## Chd8 Chromodomain-helicase-DNA-binding protein 8, Cricetulus griseus

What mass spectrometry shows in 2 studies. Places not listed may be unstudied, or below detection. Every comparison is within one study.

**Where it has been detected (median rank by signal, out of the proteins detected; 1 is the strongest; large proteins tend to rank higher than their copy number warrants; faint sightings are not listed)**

• CHO-K1 cells [no. 2300 of 5000 (2 studies, 1900 to 2600)]
• CHO-K1GS cells [no. 2500 of 4700 (1 study)]

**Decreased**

• stationary phase (168 h) vs exponential growth phase (96 h) [non-antibody-producing CHO-K1GS cells grown in shake-flask culture]: quantified only in Exponential (n=4)